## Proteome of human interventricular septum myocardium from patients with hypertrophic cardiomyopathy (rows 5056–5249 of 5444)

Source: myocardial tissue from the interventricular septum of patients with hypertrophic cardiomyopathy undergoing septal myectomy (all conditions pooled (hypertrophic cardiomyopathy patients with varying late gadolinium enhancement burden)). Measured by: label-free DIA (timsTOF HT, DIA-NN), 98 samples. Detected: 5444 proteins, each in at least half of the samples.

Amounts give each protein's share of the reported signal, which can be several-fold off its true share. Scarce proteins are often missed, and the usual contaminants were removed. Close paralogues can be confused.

rank,gene,protein_id,name,amount (ppm),found_in
5056,IFT27,Q9BW83,Intraflagellar transport protein 27 homolog,3.7,88/98
5057,NUDT1,P36639,Oxidized purine nucleoside triphosphate hydrolase,3.7,84/98
5058,CNOT9,Q92600,CCR4-NOT transcription complex subunit 9,3.7,89/98
5059,MCRIP2,Q9BUT9,MAPK regulated corepressor interacting protein 2,3.7,85/98
5060,IKBKG,Q9Y6K9,NF-kappa-B essential modulator,3.7,74/98
5061,AAAS,Q9NRG9,Aladin,3.7,96/98
5062,DNAJB9,Q9UBS3,DnaJ homolog subfamily B member 9,3.6,65/98
5063,MEPCE,Q7L2J0,7SK snRNA methylphosphate capping enzyme,3.6,83/98
5064,RETREG2,Q8NC44,Reticulophagy regulator 2,3.6,93/98
5065,DBH,P09172,Dopamine beta-hydroxylase,3.6,92/98
5066,IGKV1-8,A0A0C4DH67,Immunoglobulin kappa variable 1-8,3.6,72/98
5067,AKAP8L,Q9ULX6,A-kinase anchor protein 8-like,3.6,88/98
5068,A0A5C2G9F9,A0A5C2G9F9,IGH + IGL c414_heavy_IGHV3-21_IGHD2-15_IGHJ4,3.6,56/98
5069,IPO9,Q96P70,Importin-9,3.6,92/98
5070,MADD,Q8WXG6,MAP kinase-activating death domain protein,3.6,59/98
5071,PNPLA2,Q96AD5,Patatin-like phospholipase domain-containing protein 2,3.6,79/98
5072,NF1,P21359,Neurofibromin,3.6,81/98
5073,FRYL,O94915,Protein furry homolog-like,3.6,93/98
5074,A0A5C2G376,A0A5C2G376,IGL c3569_light_IGKV1-5_IGKJ1,3.6,54/98
5075,HACL1,Q9UJ83,2-hydroxyacyl-CoA lyase 1,3.6,85/98
5076,MICU1,Q9BPX6,"Calcium uptake protein 1, mitochondrial",3.6,77/98
5077,ARFGAP3,Q9NP61,ADP-ribosylation factor GTPase-activating protein 3,3.6,89/98
5078,MKNK1,Q9BUB5,MAP kinase-interacting serine/threonine-protein kinase 1,3.6,79/98
5079,PPP1R8,Q12972,Nuclear inhibitor of protein phosphatase 1,3.6,85/98
5080,PTPRK,Q15262,Receptor-type tyrosine-protein phosphatase kappa,3.5,87/98
5081,ZFYVE21,Q9BQ24,Zinc finger FYVE domain-containing protein 21,3.5,69/98
5082,NUP85,Q9BW27,Nuclear pore complex protein Nup85,3.5,86/98
5083,A0A5C2GIV5,A0A5C2GIV5,IGH + IGL c635_heavy_IGHV1-69_IGHD3-9_IGHJ4,3.5,56/98
5084,TCEAL3,Q969E4,Transcription elongation factor A protein-like 3,3.5,79/98
5085,CCSER2,Q9H7U1,Serine-rich coiled-coil domain-containing protein 2,3.5,79/98
5086,UBAP2,Q5T6F2,Ubiquitin-associated protein 2,3.5,78/98
5087,MRTO4,Q9UKD2,mRNA turnover protein 4 homolog,3.5,58/98
5088,GRIPAP1,Q4V328,GRIP1-associated protein 1,3.5,85/98
5089,PRPS2,P11908,Ribose-phosphate pyrophosphokinase 2,3.5,86/98
5090,CSTF1,Q05048,Cleavage stimulation factor subunit 1,3.5,77/98
5091,ZFYVE16,Q7Z3T8,Zinc finger FYVE domain-containing protein 16,3.5,96/98
5092,PDZD8,Q8NEN9,PDZ domain-containing protein 8,3.5,82/98
5093,SLC25A35,Q3KQZ1,Solute carrier family 25 member 35,3.5,87/98
5094,RPS6KB1,P23443,Ribosomal protein S6 kinase beta-1,3.5,56/98
5095,YPEL5,P62699,Protein yippee-like 5,3.5,87/98
5096,TRABD,Q9H4I3,TraB domain-containing protein,3.5,72/98
5097,B4DUL5,B4DUL5,"cDNA FLJ51625, highly similar to Ubiquinol-cytochrome-c reductase complex coreprotein I, mitochondrial",3.5,95/98
5098,SLC2A13,Q96QE2,Proton myo-inositol cotransporter,3.5,68/98
5099,SREK1,A0A087WY03,Splicing regulatory glutamic acid and lysine rich protein 1,3.5,54/98
5100,LIN7A,O14910,Protein lin-7 homolog A,3.5,86/98
5101,INTS3,Q68E01,Integrator complex subunit 3,3.5,96/98
5102,IRF3,Q14653,Interferon regulatory factor 3,3.5,82/98
5103,SEPSECS,Q9HD40,O-phosphoseryl-tRNA(Sec) selenium transferase,3.5,92/98
5104,PPP1R1C,Q8WVI7,Protein phosphatase 1 regulatory subunit 1C,3.5,84/98
5105,TAX1BP1,Q86VP1,Tax1-binding protein 1,3.4,77/98
5106,THBS3,P49746,Thrombospondin-3,3.4,86/98
5107,WIPF3,A6NGB9,WAS/WASL-interacting protein family member 3,3.4,70/98
5108,MAP3K5,Q99683,Mitogen-activated protein kinase kinase kinase 5,3.4,85/98
5109,DGKG,P49619,Diacylglycerol kinase gamma,3.4,88/98
5110,FBXO45,P0C2W1,F-box/SPRY domain-containing protein 1,3.4,92/98
5111,CPNE5,Q9HCH3,Copine-5,3.4,61/98
5112,ADD2,P35612,Beta-adducin,3.4,53/98
5113,MYO6,Q9UM54,Unconventional myosin-VI,3.4,96/98
5114,TMT1B,Q6UX53,Thiol S-methyltransferase TMT1B,3.4,64/98
5115,AKR1B10,O60218,Aldo-keto reductase family 1 member B10,3.4,57/98
5116,LMF1,Q96S06,Lipase maturation factor 1,3.4,86/98
5117,EXOSC1,Q9Y3B2,Exosome complex component CSL4,3.4,92/98
5118,SYVN1,Q86TM6,E3 ubiquitin-protein ligase synoviolin,3.4,86/98
5119,FGD4,Q96M96,"FYVE, RhoGEF and PH domain-containing protein 4",3.4,78/98
5120,YIPF6,Q96EC8,Protein YIPF6,3.4,59/98
5121,GOLM1,Q8NBJ4,Golgi membrane protein 1,3.4,71/98
5122,PPIP5K2,O43314,Inositol hexakisphosphate and diphosphoinositol-pentakisphosphate kinase 2,3.4,83/98
5123,DGKZ,Q13574,Diacylglycerol kinase zeta,3.4,79/98
5124,RGL2,O15211,Ral guanine nucleotide dissociation stimulator-like 2,3.3,87/98
5125,PRRC2A,P48634,Protein PRRC2A,3.3,94/98
5126,ACAN,P16112,Aggrecan core protein,3.3,73/98
5127,RBM15,Q96T37,RNA-binding protein 15,3.3,96/98
5128,ACOT7,O00154,Cytosolic acyl coenzyme A thioester hydrolase,3.3,78/98
5129,RAF1,P04049,RAF proto-oncogene serine/threonine-protein kinase,3.3,80/98
5130,ANKRD17,O75179,Ankyrin repeat domain-containing protein 17,3.3,74/98
5131,CFHR3,Q02985,Complement factor H-related protein 3,3.3,81/98
5132,NUDT18,Q6ZVK8,8-oxo-dGDP phosphatase NUDT18,3.3,87/98
5133,IGLV3-9,A0A075B6K5,Immunoglobulin lambda variable 3-9,3.2,60/98
5134,RBM42,Q9BTD8,RNA-binding protein 42,3.2,77/98
5135,AP4E1,Q9UPM8,AP-4 complex subunit epsilon-1,3.2,77/98
5136,USP9Y,O00507,Ubiquitin carboxyl-terminal hydrolase 9Y,3.2,70/98
5137,MAMDC2,Q7Z304,MAM domain-containing protein 2,3.2,57/98
5138,FHIP2A,Q5W0V3,FHF complex subunit HOOK interacting protein 2A,3.2,79/98
5139,MTNAP1,Q9BSJ5,Mitochondrial nucleoid-associated protein 1,3.2,88/98
5140,SEC11C,Q9BY50,Signal peptidase complex catalytic subunit SEC11C,3.2,85/98
5141,EBNA1BP2,Q99848,Probable rRNA-processing protein EBP2,3.2,81/98
5142,CHPT1,Q8WUD6,Cholinephosphotransferase 1,3.2,78/98
5143,FBXW5,Q969U6,F-box/WD repeat-containing protein 5,3.2,72/98
5144,MYO1E,Q12965,Unconventional myosin-Ie,3.2,86/98
5145,SMAD5,Q99717,Mothers against decapentaplegic homolog 5,3.2,87/98
5146,MCM3,P25205,DNA replication licensing factor MCM3,3.2,85/98
5147,C1RL,Q9NZP8,Complement C1r subcomponent-like protein,3.1,77/98
5148,DAB2IP,Q5VWQ8,Disabled homolog 2-interacting protein,3.1,79/98
5149,MIB1,Q86YT6,E3 ubiquitin-protein ligase MIB1,3.1,88/98
5150,NCALD,P61601,Neurocalcin-delta,3.1,55/98
5151,AAR2,Q9Y312,Protein AAR2 homolog,3.1,75/98
5152,NPC1,O15118,NPC intracellular cholesterol transporter 1,3.1,78/98
5153,MGME1,Q9BQP7,Mitochondrial genome maintenance exonuclease 1,3.1,94/98
5154,PTP4A2,Q12974,Protein tyrosine phosphatase type IVA 2,3.1,76/98
5155,EPB42,P16452,Protein 4.2,3.1,64/98
5156,SGSH,P51688,N-sulphoglucosamine sulphohydrolase,3,61/98
5157,FPGT,O14772,Fucose-1-phosphate guanylyltransferase,3,87/98
5158,MAF1,Q9H063,Repressor of RNA polymerase III transcription MAF1 homolog,3,75/98
5159,IGLC7,A0M8Q6,Immunoglobulin lambda constant 7,3,80/98
5160,ANAPC7,Q9UJX3,Anaphase-promoting complex subunit 7,3,82/98
5161,ATP2A3,Q93084,Sarcoplasmic/endoplasmic reticulum calcium ATPase 3,3,78/98
5162,NFASC,O94856,Neurofascin,3,54/98
5163,MCF2L,O15068,Guanine nucleotide exchange factor DBS,3,76/98
5164,A0A5C2GS20,A0A5C2GS20,IG c171_light_IGKV2D-29_IGKJ3,3,73/98
5165,RNLS,Q5VYX0,Renalase,3,71/98
5166,CRMP1,Q14194,Dihydropyrimidinase-related protein 1,3,80/98
5167,AQR,O60306,RNA helicase aquarius,3,75/98
5168,CAMK1,Q14012,Calcium/calmodulin-dependent protein kinase type 1,3,86/98
5169,ZYG11B,Q9C0D3,Protein zyg-11 homolog B,3,92/98
5170,KIF2A,O00139,Kinesin-like protein KIF2A,3,82/98
5171,GBP4,Q96PP9,Guanylate-binding protein 4,3,72/98
5172,ZC3H7B,Q9UGR2,Zinc finger CCCH domain-containing protein 7B,3,95/98
5173,BTBD9,Q96Q07,BTB/POZ domain-containing protein 9,3,71/98
5174,DAND5,Q8N907,DAN domain family member 5,3,71/98
5175,ARHGEF37,A1IGU5,Rho guanine nucleotide exchange factor 37,3,93/98
5176,ASB2,Q96Q27,Ankyrin repeat and SOCS box protein 2,3,84/98
5177,A0A5C2GHU7,A0A5C2GHU7,IG c214_light_IGKV1-33_IGKJ5,3,69/98
5178,DNAJC21,Q5F1R6,DnaJ homolog subfamily C member 21,3,74/98
5179,CHST14,Q8NCH0,Carbohydrate sulfotransferase 14,3,57/98
5180,INPP5K,Q9BT40,Inositol polyphosphate 5-phosphatase K,2.9,96/98
5181,PLPP6,Q8IY26,Polyisoprenoid diphosphate/phosphate phosphohydrolase PLPP6,2.9,77/98
5182,RRM1,P23921,Ribonucleoside-diphosphate reductase large subunit,2.9,96/98
5183,A0A5C2GX06,A0A5C2GX06,IG c210_light_IGKV3-15_IGKJ2,2.9,83/98
5184,LPGAT1,Q92604,Acyl-CoA:lysophosphatidylglycerol acyltransferase 1,2.9,68/98
5185,EXOSC7,Q15024,Exosome complex component RRP42,2.9,88/98
5186,CAMLG,P49069,Guided entry of tail-anchored proteins factor CAMLG,2.9,74/98
5187,WDR24,Q96S15,GATOR2 complex protein WDR24,2.9,64/98
5188,NXF1,Q9UBU9,Nuclear RNA export factor 1,2.9,83/98
5189,PPP1R9A,Q9ULJ8,Neurabin-1,2.9,95/98
5190,IGLV3-19,P01714,Immunoglobulin lambda variable 3-19,2.9,65/98
5191,TRAFD1,O14545,TRAF-type zinc finger domain-containing protein 1,2.9,96/98
5192,SCYL1,Q96KG9,N-terminal kinase-like protein,2.9,90/98
5193,MCFD2,Q8NI22,Multiple coagulation factor deficiency protein 2,2.9,56/98
5194,FHOD1,Q9Y613,FH1/FH2 domain-containing protein 1,2.9,81/98
5195,THEM4,Q5T1C6,Acyl-coenzyme A thioesterase THEM4,2.9,76/98
5196,NEDD4L,Q96PU5,E3 ubiquitin-protein ligase NEDD4-like,2.8,73/98
5197,IGF1R,P08069,Insulin-like growth factor 1 receptor,2.8,86/98
5198,KIRREL3-AS3,Q8N7Y1,Putative uncharacterized protein KIRREL3-AS3,2.8,60/98
5199,GEMIN6,Q8WXD5,Gem-associated protein 6,2.8,63/98
5200,RAB28,P51157,Ras-related protein Rab-28,2.8,90/98
5201,TGFBRAP1,Q8WUH2,Transforming growth factor-beta receptor-associated protein 1,2.8,92/98
5202,PHIP,Q8WWQ0,PH-interacting protein,2.8,88/98
5203,FMO3,P31513,Flavin-containing monooxygenase 3,2.8,73/98
5204,HPR,P00739,Haptoglobin-related protein,2.8,54/98
5205,PGAP4,Q9BRR3,GPI-N-acetylgalactosamine transferase PGAP4,2.8,81/98
5206,PLCB3,Q01970,"1-phosphatidylinositol 4,5-bisphosphate phosphodiesterase beta-3",2.8,96/98
5207,SLC25A44,Q96H78,Solute carrier family 25 member 44,2.8,89/98
5208,CDKN2AIP,Q9NXV6,CDKN2A-interacting protein,2.8,94/98
5209,A0A5C2GVL7,A0A5C2GVL7,IG c1521_heavy_IGHV5-51_IGHD2-21_IGHJ4,2.8,65/98
5210,A0A5C2G2S0,A0A5C2G2S0,IGL c2890_light_IGLV1-44_IGLJ2,2.7,65/98
5211,CPSF3,Q9UKF6,Cleavage and polyadenylation specificity factor subunit 3,2.7,74/98
5212,RMC1,Q96DM3,Regulator of MON1-CCZ1 complex,2.7,84/98
5213,GPC6,Q9Y625,Glypican-6,2.7,74/98
5214,STX17,P56962,Syntaxin-17,2.7,70/98
5215,DTX3L,Q8TDB6,E3 ubiquitin-protein ligase DTX3L,2.7,76/98
5216,CEP350,Q5VT06,Centrosome-associated protein 350,2.7,53/98
5217,PTN,P21246,Pleiotrophin,2.7,67/98
5218,MTTP,P55157,Microsomal triglyceride transfer protein large subunit,2.7,70/98
5219,PDZD2,O15018,PDZ domain-containing protein 2,2.7,91/98
5220,SNX8,Q9Y5X2,Sorting nexin-8,2.7,89/98
5221,VWA5A,O00534,von Willebrand factor A domain-containing protein 5A,2.7,78/98
5222,POGLUT1,Q8NBL1,Protein O-glucosyltransferase 1,2.7,76/98
5223,PIP4K2A,P48426,Phosphatidylinositol 5-phosphate 4-kinase type-2 alpha,2.7,56/98
5224,PPP4R1,Q8TF05,Serine/threonine-protein phosphatase 4 regulatory subunit 1,2.7,94/98
5225,ATP5B,Q0QEN7,ATP synthase subunit beta,2.7,60/98
5226,A0A5C2GCQ4,A0A5C2GCQ4,IGH + IGL c468_light_IGLV3-25_IGLJ3,2.7,57/98
5227,MPDZ,O75970,Multiple PDZ domain protein,2.7,66/98
5228,IGKV6D-21,A0A0A0MT36,Immunoglobulin kappa variable 6D-21,2.6,51/98
5229,PSMG2,Q969U7,Proteasome assembly chaperone 2,2.6,61/98
5230,A0A7S5C5Y9,A0A7S5C5Y9,IGH c3935_heavy_IGHV3-49_IGHD5-18_IGHJ6,2.6,70/98
5231,CRYBG3,Q68DQ2,Very large A-kinase anchor protein,2.6,90/98
5232,PTPN12,Q05209,Tyrosine-protein phosphatase non-receptor type 12,2.6,79/98
5233,XRN1,Q8IZH2,5'-3' exoribonuclease 1,2.6,66/98
5234,STAT2,P52630,Signal transducer and activator of transcription 2,2.6,65/98
5235,A0A5C2GQ14,A0A5C2GQ14,IG c814_heavy_IGHV3-49_IGHD5-12_IGHJ4,2.6,54/98
5236,SRCIN1,Q9C0H9,SRC kinase signaling inhibitor 1,2.6,69/98
5237,A0A5C2GDL8,A0A5C2GDL8,IG c572_heavy_IGHV3-13_IGHD1-26_IGHJ6,2.6,73/98
5238,SLC1A3,P43003,Excitatory amino acid transporter 1,2.6,49/98
5239,FCER1G,P30273,High affinity immunoglobulin epsilon receptor subunit gamma,2.6,65/98
5240,GPAM,Q9HCL2,"Glycerol-3-phosphate acyltransferase 1, mitochondrial",2.6,62/98
5241,DKFZp686M0430,Q5CZB5,Uncharacterized protein DKFZp686M0430,2.6,67/98
5242,XRCC1,P18887,DNA repair protein XRCC1,2.6,58/98
5243,RPF2,Q9H7B2,Ribosome production factor 2 homolog,2.6,82/98
5244,ABHD18,Q0P651,Protein ABHD18,2.6,69/98
5245,DESI1,Q6ICB0,Desumoylating isopeptidase 1,2.5,64/98
5246,YIPF3,Q9GZM5,Protein YIPF3,2.5,58/98
5247,ARRB2,P32121,Beta-arrestin-2,2.5,83/98
5248,SIDT2,Q8NBJ9,SID1 transmembrane family member 2,2.5,72/98
5249,GTF3C4,Q9UKN8,General transcription factor 3C polypeptide 4,2.5,63/98